**Pseudomonas aeruginosa PA14_72130 (CENP-V/GFA domain-containing protein)**

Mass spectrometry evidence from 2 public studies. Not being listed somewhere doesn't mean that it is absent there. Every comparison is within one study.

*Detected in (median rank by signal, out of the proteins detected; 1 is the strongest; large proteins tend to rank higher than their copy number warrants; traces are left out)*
pellicle biofilm | #830 of 1800 (1 study)
cultured cells | #2200 of 3300 (2 studies, 1400 to 2900)

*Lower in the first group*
Pseudomonas aeruginosa UCBPP-PA14 cells in MOPS minimal medium | nutrient-replete growth vs 48 h nitrogen starvation | 3.8-fold (n=4)